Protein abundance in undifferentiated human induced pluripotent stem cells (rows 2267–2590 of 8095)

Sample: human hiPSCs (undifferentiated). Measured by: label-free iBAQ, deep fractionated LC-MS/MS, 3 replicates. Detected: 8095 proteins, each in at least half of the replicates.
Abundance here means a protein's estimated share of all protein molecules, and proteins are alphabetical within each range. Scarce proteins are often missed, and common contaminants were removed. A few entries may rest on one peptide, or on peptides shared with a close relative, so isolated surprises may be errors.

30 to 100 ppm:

| Symbol | Protein |
| --- | --- |
| AARSD1 | Alanyl-tRNA editing protein Aarsd1 |
| ACAD8 | Isobutyryl-CoA dehydrogenase, mitochondrial |
| ADK | Adenosine kinase |
| ADO | 2-aminoethanethiol dioxygenase |
| AGK | Acylglycerol kinase, mitochondrial |
| AK1 | Adenylate kinase isoenzyme 1 |
| ALDH6A1 | Methylmalonate-semialdehyde/malonate-semialdehyde dehydrogenase [acylating], mitochondrial |
| ANAPC5 | Anaphase-promoting complex subunit 5 |
| AP1S2 | AP-1 complex subunit sigma-2 |
| AS3MT | Arsenite methyltransferase |
| ASF1A | Histone chaperone ASF1A |
| ATL2 | Atlastin-2 |
| ATP2C1 | Calcium-transporting ATPase type 2C member 1 |
| ATP6V1H | V-type proton ATPase subunit H |
| ATXN2 | Ataxin-2 |
| BABAM2 | BRISC and BRCA1-A complex member 2 |
| BOD1L1 | Biorientation of chromosomes in cell division protein 1-like 1 |
| BRD3 | Bromodomain-containing protein 3 |
| BRIX1 | Ribosome biogenesis protein BRX1 homolog |
| CALB1 | Calbindin |
| CAPG | Macrophage-capping protein |
| CAPZA1 | F-actin-capping protein subunit alpha-1 |
| CARMIL1 | F-actin-uncapping protein LRRC16A |
| CDC16 | Cell division cycle protein 16 homolog |
| CDC20 | Cell division cycle protein 20 homolog |
| CDC34 | Ubiquitin-conjugating enzyme E2 R1 |
| CDCA8 | Borealin |
| CHD8 | Chromodomain-helicase-DNA-binding protein 8 |
| CHTF18 | Chromosome transmission fidelity protein 18 homolog |
| CLPB | Mitochondrial disaggregase |
| CMPK1 | UMP-CMP kinase |
| CNOT2 | CCR4-NOT transcription complex subunit 2 |
| CNOT3 | CCR4-NOT transcription complex subunit 3 |
| CPSF4 | Cleavage and polyadenylation specificity factor subunit 4 |
| CREBBP | CREB-binding protein |
| CSNK1A1 | Casein kinase I isoform alpha |
| CTDP1 | RNA polymerase II subunit A C-terminal domain phosphatase |
| DCLK1 | Serine/threonine-protein kinase DCLK1 |
| DCTN3 | Dynactin subunit 3 |
| DDI2 | Protein DDI1 homolog 2 |
| DDX10 | Probable ATP-dependent RNA helicase DDX10 |
| DDX23 | Probable ATP-dependent RNA helicase DDX23 |
| DDX50 | ATP-dependent RNA helicase DDX50 |
| DDX51 | ATP-dependent RNA helicase DDX51 |
| DLG3 | Disks large homolog 3 |
| DNAJC11 | DnaJ homolog subfamily C member 11 |
| DNAJC3 | DnaJ homolog subfamily C member 3 |
| DNPEP | Aspartyl aminopeptidase |
| DYNLT1 | Dynein light chain Tctex-type 1 |
| EBNA1BP2 | Probable rRNA-processing protein EBP2 |
| ECI1 | Enoyl-CoA delta isomerase 1, mitochondrial |
| EIF4G3 | Eukaryotic translation initiation factor 4 gamma 3 |
| ERG28 | Ergosterol biosynthetic protein 28 homolog |
| EXOC2 | Exocyst complex component 2 |
| EXOSC2 | Exosome complex component RRP4 |
| FABP3 | Fatty acid-binding protein, heart |
| FABP7 | Fatty acid-binding protein, brain |
| FANCD2 | Fanconi anemia group D2 protein |
| FAR1 | Fatty acyl-CoA reductase 1 |
| GALNT2 | Polypeptide N-acetylgalactosaminyltransferase 2 |
| GATAD2B | Transcriptional repressor p66-beta |
| GFUS | GDP-L-fucose synthase |
| GINS2 | DNA replication complex GINS protein PSF2 |
| GIT1 | ARF GTPase-activating protein GIT1 |
| GNPAT | Dihydroxyacetone phosphate acyltransferase |
| GOLPH3 | Golgi phosphoprotein 3 |
| GORASP2 | Golgi reassembly-stacking protein 2 |
| GSKIP | GSK3B-interacting protein |
| HAUS6 | HAUS augmin-like complex subunit 6 |
| HEXIM1 | Protein HEXIM1 |
| HOOK1 | Protein Hook homolog 1 |
| ILK | Scaffold protein ILK |
| IMPA1 | Inositol monophosphatase 1 |
| INPPL1 | Phosphatidylinositol 3,4,5-trisphosphate 5-phosphatase 2 |
| INTS1 | Integrator complex subunit 1 |
| INTS13 | Integrator complex subunit 13 |
| IPO11 | Importin-11 |
| IPO8 | Importin-8 |
| ITPA | Inosine triphosphate pyrophosphatase |
| KAT7 | Histone acetyltransferase KAT7 |
| KEAP1 | Kelch-like ECH-associated protein 1 |
| KIFC1 | Kinesin-like protein KIFC1 |
| LEMD3 | Inner nuclear membrane protein Man1 |
| LIMS1 | LIM and senescent cell antigen-like-containing domain protein 1 |
| MACROH2A2 | Core histone macro-H2A.2 |
| MAK16 | Protein MAK16 homolog |
| MBOAT7 | Membrane-bound acylglycerophosphatidylinositol O-acyltransferase MBOAT7 |
| MFN2 | Mitofusin-2 |
| MICAL1 | [F-actin]-monooxygenase MICAL1 |
| MIPEP | Mitochondrial intermediate peptidase |
| MOB4 | MOB-like protein phocein |
| MRPL38 | Large ribosomal subunit protein mL38 |
| MRPL39 | Large ribosomal subunit protein mL39 |
| MRPL43 | Large ribosomal subunit protein mL43 |
| MRPL49 | Large ribosomal subunit protein mL49 |
| MRPL9 | Large ribosomal subunit protein bL9m |
| MRPS23 | Small ribosomal subunit protein mS23 |
| MTX2 | Metaxin-2 |
| MYDGF | Myeloid-derived growth factor |
| NBEA | Neurobeachin |
| NCBP2 | Nuclear cap-binding protein subunit 2 |
| NDUFA5 | NADH dehydrogenase [ubiquinone] 1 alpha subcomplex subunit 5 |
| NDUFA6 | NADH dehydrogenase [ubiquinone] 1 alpha subcomplex subunit 6 |
| NDUFAF2 | NADH dehydrogenase [ubiquinone] 1 alpha subcomplex assembly factor 2 |
| NDUFB3 | NADH dehydrogenase [ubiquinone] 1 beta subcomplex subunit 3 |
| NDUFS6 | NADH dehydrogenase [ubiquinone] iron-sulfur protein 6, mitochondrial |
| NDUFV2 | NADH dehydrogenase [ubiquinone] flavoprotein 2, mitochondrial |
| NELFE | Negative elongation factor E |
| NEMF | Ribosome quality control complex subunit NEMF |
| NOL10 | Nucleolar protein 10 |
| NOP14 | Nucleolar protein 14 |
| NSA2 | Ribosome biogenesis protein NSA2 homolog |
| NUDT9 | ADP-ribose pyrophosphatase, mitochondrial |
| NUP188 | Nucleoporin NUP188 |
| OARD1 | ADP-ribose glycohydrolase OARD1 |
| OGFOD1 | Prolyl 3-hydroxylase OGFOD1 |
| ORC3 | Origin recognition complex subunit 3 |
| ORC4 | Origin recognition complex subunit 4 |
| OTUD6B | Deubiquitinase OTUD6B |
| PARN | Poly(A)-specific ribonuclease PARN |
| PATZ1 | POZ-, AT hook-, and zinc finger-containing protein 1 |
| PC | Pyruvate carboxylase, mitochondrial |
| PGM1 | Phosphoglucomutase-1 |
| PGP | Glycerol-3-phosphate phosphatase |
| PGRMC2 | Membrane-associated progesterone receptor component 2 |
| PHIP | PH-interacting protein |
| PICALM | Phosphatidylinositol-binding clathrin assembly protein |
| PIK3R4 | Phosphoinositide 3-kinase regulatory subunit 4 |
| PIN4 | Peptidyl-prolyl cis-trans isomerase NIMA-interacting 4 |
| PIP4P2 | Type 2 phosphatidylinositol 4,5-bisphosphate 4-phosphatase |
| PITRM1 | Presequence protease, mitochondrial |
| PLOD1 | Procollagen-lysine,2-oxoglutarate 5-dioxygenase 1 |
| PLS1 | Plastin-1 |
| PNO1 | RNA-binding protein PNO1 |
| POLR1E | DNA-directed RNA polymerase I subunit RPA49 |
| POLR3A | DNA-directed RNA polymerase III subunit RPC1 |
| POLRMT | DNA-directed RNA polymerase, mitochondrial |
| PQBP1 | Polyglutamine-binding protein 1 |
| PRPF38A | Pre-mRNA-splicing factor 38A |
| PSMD9 | 26S proteasome non-ATPase regulatory subunit 9 |
| PSMF1 | Proteasome inhibitor PI31 subunit |
| PTGR1 | Prostaglandin reductase 1 |
| RAB3B | Ras-related protein Rab-3B |
| RAF1 | RAF proto-oncogene serine/threonine-protein kinase |
| RBM27 | RNA-binding protein 27 |
| RBM47 | RNA-binding protein 47 |
| RELCH | RAB11-binding protein RELCH |
| RHOT2 | Mitochondrial Rho GTPase 2 |
| RIC8A | Chaperone Ric-8A |
| RNF114 | E3 ubiquitin-protein ligase RNF114 |
| RNF2 | E3 ubiquitin-protein ligase RING2 |
| RPRD1B | Regulation of nuclear pre-mRNA domain-containing protein 1B |
| RPRD2 | Regulation of nuclear pre-mRNA domain-containing protein 2 |
| RUFY1 | RUN and FYVE domain-containing protein 1 |
| S100A11 | Protein S100-A11 |
| SCD | Stearoyl-CoA desaturase |
| SDF4 | 45 kDa calcium-binding protein |
| SETD3 | Actin-histidine N-methyltransferase |
| SHC3 | SHC-transforming protein 3 |
| SLTM | SAFB-like transcription modulator |
| SMAD4 | Mothers against decapentaplegic homolog 4 |
| SPAG5 | Sperm-associated antigen 5 |
| SPAG7 | Sperm-associated antigen 7 |
| SPINT2 | Kunitz-type protease inhibitor 2 |
| SRC | Proto-oncogene tyrosine-protein kinase Src |
| STAM | Signal transducing adapter molecule 1 |
| STUB1 | E3 ubiquitin-protein ligase CHIP |
| STX7 | Syntaxin-7 |
| SV2A | Synaptic vesicle glycoprotein 2A |
| TBL1XR1 | F-box-like/WD repeat-containing protein TBL1XR1 |
| THADA | tRNA (32-2'-O)-methyltransferase regulator THADA |
| THOC6 | THO complex subunit 6 |
| TIMM13 | Mitochondrial import inner membrane translocase subunit Tim13 |
| TIMM9 | Mitochondrial import inner membrane translocase subunit Tim9 |
| TIPRL | TIP41-like protein |
| TKFC | Triokinase/FMN cyclase |
| TMEM205 | Transmembrane protein 205 |
| TRAPPC3 | Trafficking protein particle complex subunit 3 |
| TRIM56 | E3 ubiquitin-protein ligase TRIM56 |
| TUBGCP2 | Gamma-tubulin complex component 2 |
| UBE2Z | Ubiquitin-conjugating enzyme E2 Z |
| UBFD1 | Ubiquitin domain-containing protein UBFD1 |
| UBL5 | Ubiquitin-like protein 5 |
| UBR7 | Putative E3 ubiquitin-protein ligase UBR7 |
| VPS33B | Vacuolar protein sorting-associated protein 33B |
| VRTN | Vertnin |
| WASHC5 | WASH complex subunit 5 |
| WASL | Actin nucleation-promoting factor WASL |
| WDFY1 | WD repeat and FYVE domain-containing protein 1 |
| WDR48 | WD repeat-containing protein 48 |
| XRCC4 | DNA repair protein XRCC4 |

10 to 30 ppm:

| Gene | Protein |
| --- | --- |
| AARS2 | Alanine--tRNA ligase, mitochondrial |
| ANAPC7 | Anaphase-promoting complex subunit 7 |
| ANKLE2 | Ankyrin repeat and LEM domain-containing protein 2 |
| ANOS1 | Anosmin-1 |
| APLP2 | Amyloid beta precursor like protein 2 |
| APOD | Apolipoprotein D |
| ARHGAP17 | Rho GTPase-activating protein 17 |
| ARHGEF7 | Rho guanine nucleotide exchange factor 7 |
| ARIH2 | E3 ubiquitin-protein ligase ARIH2 |
| ASS1 | Argininosuccinate synthase |
| ATAD1 | Outer mitochondrial transmembrane helix translocase |
| ATP6V0A1 | V-type proton ATPase 116 kDa subunit a 1 |
| BAG2 | BAG family molecular chaperone regulator 2 |
| BCAR1 | Breast cancer anti-estrogen resistance protein 1 |
| BCCIP | BRCA2 and CDKN1A-interacting protein |
| BEND3 | BEN domain-containing protein 3 |
| BUB1 | Mitotic checkpoint serine/threonine-protein kinase BUB1 |
| CCS | Copper chaperone for superoxide dismutase |
| CERT1 | Ceramide transfer protein |
| CHMP4A | Charged multivesicular body protein 4a |
| CHP1 | Calcineurin B homologous protein 1 |
| CISD1 | CDGSH iron-sulfur domain-containing protein 1 |
| COX19 | Cytochrome c oxidase assembly protein COX19 |
| COX6B1 | Cytochrome c oxidase subunit 6B1 |
| CRTAP | Cartilage-associated protein |
| CTR9 | RNA polymerase-associated protein CTR9 homolog |
| CWC15 | Spliceosome-associated protein CWC15 homolog |
| DCAF7 | DDB1- and CUL4-associated factor 7 |
| DCAKD | Dephospho-CoA kinase domain-containing protein |
| DCK | Deoxycytidine kinase |
| DLGAP4 | Disks large-associated protein 4 |
| DUSP23 | Dual specificity protein phosphatase 23 |
| ECT2 | Protein ECT2 |
| EDC3 | Enhancer of mRNA-decapping protein 3 |
| ELMO2 | Engulfment and cell motility protein 2 |
| EXOC4 | Exocyst complex component 4 |
| EXOSC9 | Exosome complex component RRP45 |
| FGD4 | FYVE, RhoGEF and PH domain-containing protein 4 |
| FTL | Ferritin light chain |
| GAB2 | GRB2-associated-binding protein 2 |
| GABARAPL2 | Gamma-aminobutyric acid receptor-associated protein-like 2 |
| GAK | Cyclin-G-associated kinase |
| GINS1 | DNA replication complex GINS protein PSF1 |
| GMPPB | Mannose-1-phosphate guanylyltransferase catalytic subunit beta |
| GOLGA3 | Golgin subfamily A member 3 |
| GOLGA4 | Golgin subfamily A member 4 |
| GOLIM4 | Golgi integral membrane protein 4 |
| GPKOW | G-patch domain and KOW motifs-containing protein |
| HDGFL3 | Hepatoma-derived growth factor-related protein 3 |
| HDHD5 | Haloacid dehalogenase-like hydrolase domain-containing 5 |
| HMGA2 | High mobility group protein HMGI-C |
| HSBP1 | Heat shock factor-binding protein 1 |
| ILKAP | Integrin-linked kinase-associated serine/threonine phosphatase 2C |
| ILVBL | 2-hydroxyacyl-CoA lyase 2 |
| KIDINS220 | Kinase D-interacting substrate of 220 kDa |
| KLC2 | Kinesin light chain 2 |
| KPNA3 | Importin subunit alpha-4 |
| KRAS | GTPase KRas |
| LAMP2 | Lysosome-associated membrane glycoprotein 2 |
| LRRFIP1 | Leucine-rich repeat flightless-interacting protein 1 |
| M6PR | Cation-dependent mannose-6-phosphate receptor |
| MAD2L2 | Mitotic spindle assembly checkpoint protein MAD2B |
| MAGI1 | Membrane-associated guanylate kinase, WW and PDZ domain-containing protein 1 |
| MAP3K4 | Mitogen-activated protein kinase kinase kinase 4 |
| METTL1 | tRNA (guanine-N(7)-)-methyltransferase |
| MRPL14 | Large ribosomal subunit protein uL14m |
| MRPL45 | Large ribosomal subunit protein mL45 |
| MRPL58 | Large ribosomal subunit protein mL62 |
| MRPS7 | Small ribosomal subunit protein uS7m |
| NAPG | Gamma-soluble NSF attachment protein |
| NDUFAF4 | NADH dehydrogenase [ubiquinone] 1 alpha subcomplex assembly factor 4 |
| NDUFB11 | NADH dehydrogenase [ubiquinone] 1 beta subcomplex subunit 11, mitochondrial |
| NECTIN2 | Nectin-2 |
| NELFB | Negative elongation factor B |
| NHP2 | H/ACA ribonucleoprotein complex subunit 2 |
| NKRF | NF-kappa-B-repressing factor |
| NUP43 | Nucleoporin Nup43 |
| OCLN | Occludin |
| PAK1IP1 | p21-activated protein kinase-interacting protein 1 |
| PATL1 | Protein PAT1 homolog 1 |
| PDXK | Pyridoxal kinase |
| PELO | Protein pelota homolog |
| PHAX | Phosphorylated adapter RNA export protein |
| POU2F1 | POU domain, class 2, transcription factor 1 |
| PPP2R1B | Serine/threonine-protein phosphatase 2A 65 kDa regulatory subunit A beta isoform |
| PPP4C | Serine/threonine-protein phosphatase 4 catalytic subunit |
| PPWD1 | Peptidylprolyl isomerase domain and WD repeat-containing protein 1 |
| PRKAR2B | cAMP-dependent protein kinase type II-beta regulatory subunit |
| PRKCI | Protein kinase C iota type |
| PSME3IP1 | PSME3-interacting protein |
| RAB3A | Ras-related protein Rab-3A |
| RABEP1 | Rab GTPase-binding effector protein 1 |
| RARRES2 | Retinoic acid receptor responder protein 2 |
| RBM15 | RNA-binding protein 15 |
| RBM34 | RNA-binding protein 34 |
| RBM6 | RNA-binding protein 6 |
| RIPOR2 | Rho family-interacting cell polarization regulator 2 |
| RPP30 | Ribonuclease P protein subunit p30 |
| SCRN1 | Secernin-1 |
| SDHB | Succinate dehydrogenase [ubiquinone] iron-sulfur subunit, mitochondrial |
| SEC62 | Translocation protein SEC62 |
| SEMA6A | Semaphorin-6A |
| SETDB1 | Histone-lysine N-methyltransferase SETDB1 |
| SH3GLB1 | Endophilin-B1 |
| SINHCAF | SIN3-HDAC complex-associated factor |
| SIPA1L1 | Signal-induced proliferation-associated 1-like protein 1 |
| SLC25A11 | Mitochondrial 2-oxoglutarate/malate carrier protein |
| SLC38A2 | Sodium-coupled neutral amino acid symporter 2 |
| SLC4A1AP | Kanadaptin |
| SMAP1 | Stromal membrane-associated protein 1 |
| SNCG | Gamma-synuclein |
| SNRPB2 | U2 small nuclear ribonucleoprotein B'' |
| SPC24 | Kinetochore protein Spc24 |
| STXBP1 | Syntaxin-binding protein 1 |
| SYNJ2BP | Synaptojanin-2-binding protein |
| TAB1 | TGF-beta-activated kinase 1 and MAP3K7-binding protein 1 |
| TARBP2 | RISC-loading complex subunit TARBP2 |
| TBC1D13 | TBC1 domain family member 13 |
| TIGAR | Fructose-2,6-bisphosphatase TIGAR |
| TIMM29 | Mitochondrial import inner membrane translocase subunit Tim29 |
| TMX2 | Thioredoxin-related transmembrane protein 2 |
| TRA2A | Transformer-2 protein homolog alpha |
| TRIOBP | TRIO and F-actin-binding protein |
| TTI1 | TELO2-interacting protein 1 homolog |
| UNG | Uracil-DNA glycosylase |
| VTI1B | Vesicle transport through interaction with t-SNAREs homolog 1B |
| WAPL | Wings apart-like protein homolog |
| WDR4 | tRNA (guanine-N(7)-)-methyltransferase non-catalytic subunit WDR4 |
| WDR46 | WD repeat-containing protein 46 |
| YARS2 | Tyrosine--tRNA ligase, mitochondrial |
| ZC3H7A | Zinc finger CCCH domain-containing protein 7A |
| ZIC2 | Zinc finger protein ZIC 2 |
| ZSCAN10 | Zinc finger and SCAN domain-containing protein 10 |